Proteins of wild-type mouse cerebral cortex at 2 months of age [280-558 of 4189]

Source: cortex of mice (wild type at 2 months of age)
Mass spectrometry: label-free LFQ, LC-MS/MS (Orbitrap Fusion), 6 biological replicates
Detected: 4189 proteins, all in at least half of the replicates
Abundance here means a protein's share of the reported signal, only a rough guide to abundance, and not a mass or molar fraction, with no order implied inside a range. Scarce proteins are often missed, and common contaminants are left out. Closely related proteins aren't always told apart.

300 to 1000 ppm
Aak1; Acly; Acsl6; Actn4; Actr1a; Ak1; Akr1a1; Alcam; Aldh1l1; Aldh2; Anxa5; Anxa6; Ap1b1; Ap3b2; Ap3d1; Arpc2; Arpc4; Atp1b2; Atp2b3; Atp2b4; Atp5me; Atp5mf; Atp5pf; Atp6v0c; Atp6v1d; Atp6v1f; Baiap2; Bcan; Bdh1.
Bin1; C1qbp; Cacna2d1; Cadm2; Cadm3; Calb1; Calb2; Calr; Camk2g; Canx; Cap2; Cbr1; Cct2; Cct3; Cct4; Cct5; Cct6a; Cct7; Cct8; Cisd1; Clta; Cltb; Cox5b; Cox6a1; Cplx1; Cplx2; Crym; Ctbp1; Ctnna2.
Ctnnb1; Cyc1; Cyrib; Dbi; Dbn1; Dclk1; Dctn1; Dctn2; Ddah1; Ddx5; Dlg2; Dlst; Dnajc6; Dnm2; Dnm3; Dpp6; Dstn; Echs1; Eef1g; Ehd3; Eif4a2; Epb41l1; Epb41l2; Fabp3; Fabp5; Fkbp1a; Gap43; Gatd3; Gm20425.
Gnai2; Gnaq; Gphn; Gpm6b; Gria2; Gstm5; H3c2; Hadha; Hint1; Hmgb1; Hnrnpa1; Hnrnpd; Hnrnph1; Hnrnpl; Hnrnpu; Homer1; Hpca; Hpcal1; Hpcal4; Hprt1; Hspa4l; Hspe1; Impa1; Kpnb1; L1cam; Lancl2; Letm1; Lgi1; Mag.
Map2k1; Mapre3; Matr3; Mog; Mpp2; Mtch2; Napa; Napg; Ncald; Ndufa10; Ndufa8; Ndufs2; Ndufs3; Ndufv2; Nefh; Negr1; Nipsnap1; Nrcam; Ogdhl; Opa1; Opcml; Oxr1; Pabpc1; Pafah1b1; Pak1; Palm; Pcbp2; Pclo; Pcmt1.
Pcp4; Pde1b; Pde2a; Pdxk; Pea15; Pfkl; Pfn1; Pfn2; Pgm1; Pgm2l1; Phb1; Phgdh; Phyhip; Phyhipl; Pitpna; Ppa1; Ppp1r7; Ppp2r2a; Prdx3; Prkaca; Prkar2a; Prkar2b; Psd3; Ptprz1; Qdpr; Rab11b; Rab14; Rab1a; Rab2a.
Rab7a; Rack1; Ran; Rhoa; Rph3a; Rps3a; Rpsa; Scrn1; Sdhb; Septin6; Septin8; Sfxn3; Sh3glb2; Sirpa; Slc25a11; Slc4a4; Slc8a2; Srcin1; Suclg1; Sv2a; Sv2b; Synpo; Tcp1; Tln2; Tmod2; Tomm70; Txn; Ube2n; Uqcrfs1.
Wdr7.

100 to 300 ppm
Aars1; Ahcy; Akr1b1; Aldh6a1; Ank3; App; Asrgl1; Atl1; Atp5if1; Camk2d; Cmpk1; Cndp2; Cpne6; Crip2; Cse1l; Csnk2a1; Ctsd.
Ddb1; Ddx39b; Efhd2; Eif5a; Esd; Etfa; Fth1; Gad2; Ganab; Glo1; Gnai1; Gnaz; Gnb5; Gpd1; Igsf8; Kif5c; Lasp1.
Lrpprc; Lsamp; Lta4h; Macf1; Mtatp8; Mtpn; Myh9; Myl6; Naca; Ncl; Ndufb10; Ndufb9; Ndufs4; Nipsnap2; Ntm; Omg; Pafah1b2.
Phb2; Pip5k1c; Ppfia3; Ppp1r1b; Ppp3cb; Prkce; Psat1; Pura; Rab3d; Rhob; Rpl4; Rpl7a; Rplp2; Rps25; Rps3; Rps8; Sfpq.
Sfxn5; Tpp2; Tpt1; Tubb6; Ube2v1; Vapa; Vim.